# MRGBP Uncharacterized protein, Gallus gallus

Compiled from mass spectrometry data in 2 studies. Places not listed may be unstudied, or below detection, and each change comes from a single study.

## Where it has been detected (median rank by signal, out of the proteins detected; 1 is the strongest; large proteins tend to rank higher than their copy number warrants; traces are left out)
midbrain  #2400 of 5800 (1 study)
chondrogenic micromass culture  #3400 of 5900 (1 study)

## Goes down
chondrogenic micromass cultures from chicken embryonic limb bud chondroprogenitor cells | day 15 vs day 1 of chondrogenic culture | quantified only in Day 1 (n=3)